## 3a-7,12-Diketo-cholanic acid

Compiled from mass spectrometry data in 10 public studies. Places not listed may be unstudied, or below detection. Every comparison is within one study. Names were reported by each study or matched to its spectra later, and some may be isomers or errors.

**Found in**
  feces (Homo sapiens) [3 studies]
  feces (Mus musculus) [3 studies]
  feces (Acinonyx jubatus) [2 studies]
  infant stool (Homo sapiens) [1 study]
  stool (Homo sapiens) [1 study]
  feces (microbial community with Felis margarita) [1 study]
  feces (microbial community with Hyaena hyaena) [1 study]
  feces (microbial community with Nasua nasua) [1 study]
  feces (microbial community with Panthera leo) [1 study]
  feces (microbial community with Panthera pardus) [1 study]
  feces (microbial community with Panthera tigris) [1 study]
  feces (microbial community with Ursus thibetanus) [1 study]